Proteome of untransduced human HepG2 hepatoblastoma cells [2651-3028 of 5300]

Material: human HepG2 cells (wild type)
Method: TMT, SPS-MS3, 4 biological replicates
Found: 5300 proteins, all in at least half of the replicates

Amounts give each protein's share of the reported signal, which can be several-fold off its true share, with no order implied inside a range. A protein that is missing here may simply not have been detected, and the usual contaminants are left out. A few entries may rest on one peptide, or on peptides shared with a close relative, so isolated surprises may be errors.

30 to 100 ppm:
AP2-associated protein kinase 1 (AAK1); ATP-binding cassette sub-family B member 10, mitochondrial (ABCB10); ATP-binding cassette sub-family D member 1 (ABCD1); Putative protein-lysine deacylase ABHD14B (ABHD14B); Monoacylglycerol lipase ABHD6 (ABHD6); BRISC complex subunit Abraxas 2 (ABRAXAS2); 3-ketoacyl-CoA thiolase, peroxisomal (ACAA1); Acyl-CoA dehydrogenase family member 10 (ACAD10); Actin-like protein 6A (ACTL6A); Actin-related protein 8 (ACTR8); Acireductone dioxygenase (ADI1); ADP-dependent glucokinase (ADPGK); Cytosolic carboxypeptidase 3 (AGBL3); Protein argonaute-2 (AGO2); Alkyldihydroxyacetonephosphate synthase, peroxisomal (AGPS); A-kinase anchor protein 8-like (AKAP8L); Chitobiosyldiphosphodolichol beta-mannosyltransferase (ALG1); GDP-Man:Man(3)GlcNAc(2)-PP-Dol alpha-1,2-mannosyltransferase (ALG11); Protein AMBP (AMBP); Ankyrin repeat domain-containing protein 54 (ANKRD54); Anillin (ANLN); AP-3 complex subunit mu-1 (AP3M1); AP-3 complex subunit sigma-1 (AP3S1); Arfaptin-1 (ARFIP1); Actin-related protein 2/3 complex subunit 3 (ARPC3); Actin-related protein 2/3 complex subunit 5-like protein (ARPC5L).
Ubiquitin-like protein ATG12 (ATG12); Autophagy-related protein 9A (ATG9A); ATP synthase F(1) complex subunit delta, mitochondrial (ATP5F1D); ATP synthase peripheral stalk subunit d, mitochondrial (ATP5PD); V-type proton ATPase subunit S1 (ATP6AP1); V-type proton ATPase 116 kDa subunit a 1 (ATP6V0A1); V-type proton ATPase subunit E 1 (ATP6V1E1); V-type proton ATPase subunit G 1 (ATP6V1G1); Lipid droplet-regulating VLDL assembly factor AUP1 (AUP1); Isoform of O14965, Aurora kinase (AURKA); readthrough, C3/C5 convertase (B4E1Z4); Protein PTHB1 (BBS9); Breast cancer anti-estrogen resistance protein 1 (BCAR1); B-cell lymphoma/leukemia 10 (BCL10); BET1 homolog (BET1); Protein bicaudal D homolog 2 (BICD2); Biogenesis of lysosome-related organelles complex 1 subunit 1 (BLOC1S1); Biorientation of chromosomes in cell division protein 1-like 1 (BOD1L1); Protein BRICK1 (BRK1); UPF0688 protein C1orf174 (C1orf174); Uncharacterized protein C1orf198 (C1orf198); Calcium-dependent secretion activator 2 (CADPS2); Calcium/calmodulin-dependent protein kinase type 1D (CAMK1D); F-actin-capping protein subunit alpha-2 (CAPZA2); Caspase-8 (CASP8); Cystathionine beta-synthase (CBS).
CCN family member 2 (CCN2); G2/mitotic-specific cyclin-B1 (CCNB1); Cyclin-K (CCNK); CD151 antigen (CD151); Ubiquitin-conjugating enzyme E2 R1 (CDC34); Cyclin-dependent kinase 11B (CDK11B); Cyclin-dependent kinase 12 (CDK12); Craniofacial development protein 1 (CFDP1); Small ribosomal subunit protein mS37 (CHCHD1); Chromodomain-helicase-DNA-binding protein 6 (CHD6); Chromodomain-helicase-DNA-binding protein 8 (CHD8); Anamorsin (CIAPIN1); Protein CIP2A (CIP2A); Citron Rho-interacting kinase (CIT); Methylosome subunit pICln (CLNS1A); Mitochondrial disaggregase (CLPB); CCR4-NOT transcription complex subunit 9 (CNOT9); Conserved oligomeric Golgi complex subunit 3 (COG3); Cytochrome c oxidase assembly protein COX20, mitochondrial (COX20); Carboxypeptidase Q (CPQ); Cleavage and polyadenylation specificity factor subunit 4 (CPSF4); Cyclic AMP-responsive element-binding protein 1 (CREB1); RNA polymerase II subunit A C-terminal domain phosphatase (CTDP1); Cathepsin B (CTSB); Pro-cathepsin H (CTSH); Cullin-4A (CUL4A).
Cullin-7 (CUL7); Cytochrome b5 type B (CYB5B); Cytochrome P450 3A7 (CYP3A7); Cytochrome P450 4F11 (CYP4F11); Disabled homolog 2-interacting protein (DAB2IP); DDB1- and CUL4-associated factor 11 (DCAF11); Deoxycytidine kinase (DCK); Dynactin subunit 4 (DCTN4); DCN1-like protein 4 (DCUN1D4); Protein DDI1 homolog 2 (DDI2); ATP-dependent RNA helicase DDX39A (DDX39A); ATP-dependent RNA helicase DDX3Y (DDX3Y); ATP-dependent RNA helicase DDX55 (DDX55); Deoxyribose-phosphate aldolase (DERA); Dihydroorotate dehydrogenase (quinone), mitochondrial (DHODH); Deoxyhypusine synthase (DHPS); Dehydrogenase/reductase SDR family member 4 (DHRS4); Pre-mRNA-splicing factor ATP-dependent RNA helicase PRP16 (DHX38); Dystonin (DST); tRNA-dihydrouridine(16/17) synthase [NAD(P)(+)]-like (DUS1L); tRNA-dihydrouridine(47) synthase [NAD(P)(+)]-like (DUS3L); Dual specificity protein phosphatase 12 (DUSP12); Dual specificity protein phosphatase 9 (DUSP9); Enhancer of mRNA-decapping protein 3 (EDC3); Histone-lysine N-methyltransferase EHMT2 (EHMT2); Probable RNA-binding protein EIF1AD (EIF1AD).
Eukaryotic translation initiation factor 3 subunit K (EIF3K); Eukaryotic translation initiation factor 3 subunit M (EIF3M); Emerin (EMD); Ribosomal RNA small subunit methyltransferase NEP1 (EMG1); Protein enabled homolog (ENAH); Enolase-phosphatase E1 (ENOPH1); Endoplasmic reticulum aminopeptidase 2 (ERAP2); DNA excision repair protein ERCC-1 (ERCC1); Extended synaptotagmin-2 (ESYT2); Persulfide dioxygenase ETHE1, mitochondrial (ETHE1); Exosome complex component RRP40 (EXOSC3); Exosome complex component RRP45 (EXOSC9); Exostosin-2 (EXT2); Acyl-CoA 6-desaturase (FADS2); Protein FAM114A2 (FAM114A2); FAST kinase domain-containing protein 2, mitochondrial (FASTKD2); F-box only protein 22 (FBXO22); F-BAR domain only protein 2 (FCHO2); Ferrochelatase, mitochondrial (FECH); Fermitin family homolog 1 (FERMT1); FHF complex subunit HOOK interacting protein 2A (FHIP2A); FH1/FH2 domain-containing protein 1 (FHOD1); Acidic fibroblast growth factor intracellular-binding protein (FIBP); Mitochondrial fission 1 protein (FIS1); Peptidyl-prolyl cis-trans isomerase FKBP2 (FKBP2); Peptidyl-prolyl cis-trans isomerase FKBP9 (FKBP9).
Ketosamine-3-kinase (FN3KRP); Fibronectin type-III domain-containing protein 3A (FNDC3A); FAD-dependent oxidoreductase domain-containing protein 1 (FOXRED1); Glycine cleavage system H protein, mitochondrial (GCSH); Golgi to ER traffic protein 4 homolog (GET4); Ribosome-releasing factor 2, mitochondrial (GFM2); DNA replication complex GINS protein PSF3 (GINS3); DNA replication complex GINS protein SLD5 (GINS4); ARF GTPase-activating protein GIT1 (GIT1); mRNA export factor GLE1 (GLE1); Guanine nucleotide-binding protein subunit alpha-11 (GNA11); Guanine nucleotide-binding protein G(I)/G(S)/G(T) subunit beta-1 (GNB1); N-acetylglucosamine-1-phosphotransferase subunit gamma (GNPTG); Golgin subfamily A member 5 (GOLGA5); GPI-anchor transamidase component GPAA1 (GPAA1); Glypican-6 (GPC6); Glycerol-3-phosphate dehydrogenase [NAD(+)], cytoplasmic (GPD1); GRIP1-associated protein 1 (GRIPAP1); Glutathione S-transferase A1 (GSTA1); Glutathione S-transferase theta-1 (GSTT1); General transcription factor 3C polypeptide 3 (GTF3C3); General transcription factor 3C polypeptide 5 (GTF3C5); Guanylate kinase (GUK1); GDH/6PGL endoplasmic bifunctional protein (H6PD); 5'-deoxynucleotidase HDDC2 (HDDC2); Isoform of Q9ULT8, HECT-type E3 ubiquitin transferase (HECTD1).
Protein Hook homolog 3 (HOOK3); Heparan sulfate 2-O-sulfotransferase 1 (HS2ST1); Heat shock factor protein 1 (HSF1); Isocitrate dehydrogenase [NAD] subunit gamma, mitochondrial (IDH3G); Immunoglobulin-binding protein 1 (IGBP1); Immunoglobulin superfamily member 8 (IGSF8); Inverted formin-2 (INF2); Integrator complex subunit 11 (INTS11); Integrator complex subunit 13 (INTS13); Integrator complex subunit 2 (INTS2); Ras GTPase-activating-like protein IQGAP3 (IQGAP3); Lysine-specific demethylase 5C (KDM5C); Kinesin-like protein KIF1C (KIF1C); KIF-binding protein (KIFBP); Importin subunit alpha-3 (KPNA4); KRR1 small subunit processome component homolog (KRR1); Serine beta-lactamase-like protein LACTB, mitochondrial (LACTB); Ribosomal biogenesis protein LAS1L (LAS1L); Probable D-lactate dehydrogenase, mitochondrial (LDHD); Galectin-3 (LGALS3); Protein lin-7 homolog C (LIN7C); Lysophosphatidylcholine acyltransferase 1 (LPCAT1); Leucine-rich repeat and WD repeat-containing protein 1 (LRWD1); Protein LSM14 homolog A (LSM14A); Protein LSM14 homolog B (LSM14B); U6 snRNA-associated Sm-like protein LSm2 (LSM2).
E3 ubiquitin-protein ligase listerin (LTN1); Acyl-protein thioesterase 1 (LYPLA1); Cation-dependent mannose-6-phosphate receptor (M6PR); Mitotic spindle assembly checkpoint protein MAD2A (MAD2L1); Mitogen-activated protein kinase kinase kinase 4 (MAP3K4); Serine/threonine-protein kinase MARK1 (MARK1); Methionine--tRNA ligase, mitochondrial (MARS2); Mediator of DNA damage checkpoint protein 1 (MDC1); 7SK snRNA methylphosphate capping enzyme (MEPCE); eEF1A lysine and N-terminal methyltransferase (METTL13); E3 ubiquitin-protein ligase MGRN1 (MGRN1); [F-actin]-monooxygenase MICAL3 (MICAL3); Cyanocobalamin reductase / alkylcobalamin dealkylase (MMACHC); CDK-activating kinase assembly factor MAT1 (MNAT1); MORC family CW-type zinc finger protein 3 (MORC3); Large ribosomal subunit protein uL13m (MRPL13); Large ribosomal subunit protein bL20m (MRPL20); Large ribosomal subunit protein uL23m (MRPL23); Large ribosomal subunit protein mL38 (MRPL38); Large ribosomal subunit protein mL43 (MRPL43); Large ribosomal subunit protein mL62 (MRPL58); Large ribosomal subunit protein mL66 (MRPS18A); Small ribosomal subunit protein mS27 (MRPS27); Protein misato homolog 1 (MSTO1); Phosphatidylinositol-3,5-bisphosphate 3-phosphatase MTMR3 (MTMR3); Poly(A) RNA polymerase, mitochondrial (MTPAP).
Myotrophin (MTPN); Methionine synthase reductase (MTRR); Microtubule-associated tumor suppressor 1 (MTUS1); Metaxin-1 (MTX1); Glutamine-dependent NAD(+) synthetase (NADSYN1); ATP-dependent (S)-NAD(P)H-hydrate dehydratase (NAXD); Nuclear cap-binding protein subunit 3 (NCBP3); Protein NDRG1 (NDRG1); NADH dehydrogenase [ubiquinone] 1 alpha subcomplex subunit 11 (NDUFA11); NADH dehydrogenase [ubiquinone] 1 beta subcomplex subunit 7 (NDUFB7); NADH dehydrogenase [ubiquinone] flavoprotein 3, mitochondrial (NDUFV3); E3 ubiquitin-protein ligase NEDD4-like (NEDD4L); Serine/threonine-protein kinase Nek6 (NEK6); Ribosome quality control complex subunit NEMF (NEMF); Nucleolus and neural progenitor protein (NEPRO); Nucleolar protein 6 (NOL6); NPC intracellular cholesterol transporter 2 (NPC2); 5'-nucleotidase domain-containing protein 2 (NT5DC2); Cancer-related nucleoside-triphosphatase (NTPCR); Cytosolic Fe-S cluster assembly factor NUBP2 (NUBP2); Nuclear ubiquitous casein and cyclin-dependent kinase substrate 1 (NUCKS1); Tudor-interacting repair regulator protein (NUDT16L1); FMR1-interacting protein NUFIP2 (NUFIP2); Obscurin-like protein 1 (OBSL1); Protein odr-4 homolog (ODR4); Optineurin (OPTN).
3-oxoacyl-[acyl-carrier-protein] synthase, mitochondrial (OXSM); Prolyl 3-hydroxylase 3 (P3H3); Protein mono-ADP-ribosyltransferase PARP4 (PARP4); Protein PBDC1 (PBDC1); Pyruvate dehydrogenase protein X component, mitochondrial (PDHX); PDZ and LIM domain protein 7 (PDLIM7); Gastricsin (PGC); Membrane-associated progesterone receptor component 2 (PGRMC2); E3 SUMO-protein ligase PIAS4 (PIAS4); PIH1 domain-containing protein 1 (PIH1D1); 1-phosphatidylinositol 4,5-bisphosphate phosphodiesterase delta-1 (PLCD1); Pyridoxal phosphate homeostasis protein (PLPBP); Xaa-Arg dipeptidase (PM20D2); Protein PML (PML); Phosphomevalonate kinase (PMVK); Patatin-like phospholipase domain-containing protein 6 (PNPLA6); Pogo transposable element with ZNF domain (POGZ); DNA polymerase delta catalytic subunit (POLD1); DNA-directed RNA polymerase I subunit RPA34 (POLR1G); Serum paraoxonase/lactonase 3 (PON3); Periplakin (PPL); Protein phosphatase 1F (PPM1F); Protein phosphatase 1H (PPM1H); Serine/threonine-protein phosphatase 2A 55 kDa regulatory subunit B alpha isoform (PPP2R2A); Serine/threonine-protein phosphatase 4 regulatory subunit 2 (PPP4R2); Serine/threonine-protein phosphatase 4 regulatory subunit 3A (PPP4R3A).
Serine/threonine-protein phosphatase 6 regulatory subunit 2 (PPP6R2); DNA primase small subunit (PRIM1); Mitochondrial ribonuclease P catalytic subunit (PRORP); Ribose-phosphate pyrophosphokinase 2 (PRPS2); Protein PRRC2A (PRRC2A); Focal adhesion kinase 1 (PTK2); Parathymosin (PTMS); Protein tyrosine phosphatase type IVA 1 (PTP4A1); Tyrosine-protein phosphatase non-receptor type 12 (PTPN12); Receptor-type tyrosine-protein phosphatase gamma (PTPRG); Receptor-type tyrosine-protein phosphatase kappa (PTPRK); Pseudouridylate synthase PUS7L (PUS7L); Rab11 family-interacting protein 1 (RAB11FIP1); Ras-related protein Rab-13 (RAB13); Ras-related protein Rab-2A (RAB2A); Ras-related protein Rab-32 (RAB32); Rab3 GTPase-activating protein catalytic subunit (RAB3GAP1); Ras-related protein Rab-5B (RAB5B); Ras-related protein Ral-A (RALA); Ran-binding protein 9 (RANBP9); RNA binding protein fox-1 homolog 2 (RBFOX2); RNA-binding protein 5 (RBM5); RNA-binding protein 6 (RBM6); Retinol-binding protein 1 (RBP1); RCC1-like G exchanging factor-like protein (RCC1L); Protein RER1 (RER1).
GTP-binding protein Rheb (RHEB); Transforming protein RhoA (RHOA); Rhophilin-2 (RHPN2); Antiviral innate immune response receptor RIG-I (RIGI); Serine/threonine-protein kinase RIO3 (RIOK3); Ribosomal oxygenase 2 (RIOX2); RNA-binding protein with serine-rich domain 1 (RNPS1); Replication protein A 14 kDa subunit (RPA3); Ras-related protein R-Ras (RRAS); Ribonucleoside-diphosphate reductase subunit M2 B (RRM2B); Ribosomal RNA processing protein 1 homolog A (RRP1); RRP15-like protein (RRP15); Protein S100-A16 (S100A16); SAP30-binding protein (SAP30BP); Protein SCAF11 (SCAF11); SR-related and CTD-associated factor 4 (SCAF4); Syndecan-2 (SDC2); Succinate dehydrogenase cytochrome b560 subunit, mitochondrial (SDHC); Semaphorin-3B (SEMA3B); Heparin cofactor 2 (SERPIND1); Splicing factor 1 (SF1); N-sulphoglucosamine sulphohydrolase (SGSH); SH3 domain-binding glutamic acid-rich-like protein 3 (SH3BGRL3); SH3 domain-binding protein 4 (SH3BP4); SH3 and PX domain-containing protein 2B (SH3PXD2B); Mitochondrial thiamine pyrophosphate carrier (SLC25A19).
Mitochondrial 2-oxodicarboxylate carrier (SLC25A21); Equilibrative nucleoside transporter 1 (SLC29A1); Proton-coupled zinc antiporter SLC30A1 (SLC30A1); High affinity copper uptake protein 1 (SLC31A1); Zinc transporter ZIP10 (SLC39A10); Ribosome biogenesis protein SLX9 homolog (SLX9); Mothers against decapentaplegic homolog 2 (SMAD2); SWI/SNF-related matrix-associated actin-dependent regulator of chromatin subfamily B member 1 (SMARCB1); SWI/SNF-related matrix-associated actin-dependent regulator of chromatin subfamily D member 1 (SMARCD1); SWI/SNF-related matrix-associated actin-dependent regulator of chromatin subfamily E member 1 (SMARCE1); Survival of motor neuron-related-splicing factor 30 (SMNDC1); SNARE-associated protein Snapin (SNAPIN); Small nuclear ribonucleoprotein G (SNRPG); Sorting nexin-8 (SNX8); Son of sevenless homolog 1 (SOS1); Helicase SRCAP (SRCAP); Serine/arginine-rich splicing factor 2 (SRSF2); Translocon-associated protein subunit alpha (SSR1); RNA polymerase II subunit A C-terminal domain phosphatase SSU72 (SSU72); STAM-binding protein (STAMBP); E3 ubiquitin-protein ligase CHIP (STUB1); Syntaxin-binding protein 6 (STXBP6); SUN domain-containing protein 2 (SUN2); Sulfite oxidase, mitochondrial (SUOX); Surfeit locus protein 6 (SURF6); TBC1 domain family member 8B (TBC1D8B).
Tubulin-specific chaperone C (TBCC); F-box-like/WD repeat-containing protein TBL1XR1 (TBL1XR1); TRPM8 channel-associated factor 1 (TCAF1); Tudor domain-containing protein 7 (TDRD7); Calcineurin B homologous protein 3 (TESC); Testis-expressed protein 10 (TEX10); Transferrin receptor protein 2 (TFR2); Transforming growth factor beta receptor type 3 (TGFBR3); Thymocyte nuclear protein 1 (THYN1); Mitochondrial import inner membrane translocase subunit TIM50 (TIMM50); Transmembrane 9 superfamily member 3 (TM9SF3); Transmembrane emp24 domain-containing protein 9 (TMED9); Transmembrane protein 11, mitochondrial (TMEM11); Transmembrane protein 205 (TMEM205); Mechanosensitive cation channel TMEM63B (TMEM63B); Tropomodulin-2 (TMOD2); 182 kDa tankyrase-1-binding protein (TNKS1BP1); Transportin-2 (TNPO2); Mitochondrial import receptor subunit TOM22 homolog (TOMM22); Trafficking protein particle complex subunit 3 (TRAPPC3); Trafficking protein particle complex subunit 4 (TRAPPC4); Pachytene checkpoint protein 2 homolog (TRIP13); Multifunctional methyltransferase subunit TRM112-like protein (TRMT112); Tetratricopeptide repeat protein 5 (TTC5); NEDD8-conjugating enzyme Ubc12 (UBE2M); Cytochrome b-c1 complex subunit 8 (UQCRQ).
Protein UXT (UXT); Protein virilizer homolog (VIRMA); Vacuolar protein sorting-associated protein 16 homolog (VPS16); Vacuolar protein sorting-associated protein 33B (VPS33B); von Willebrand factor A domain-containing protein 1 (VWA1); WAS protein family homolog 2 (WASH2P); WASH complex subunit 2A (WASHC2A); WD repeat-containing protein 70 (WDR70); WD repeat, SAM and U-box domain-containing protein 1 (WDSUB1); Protein Wiz (WIZ); Zinc finger C2HC domain-containing protein 1A (ZC2HC1A); mRNA decay activator protein ZFP36L2 (ZFP36L2); Zinc finger protein 346 (ZNF346); Zinc finger protein 830 (ZNF830).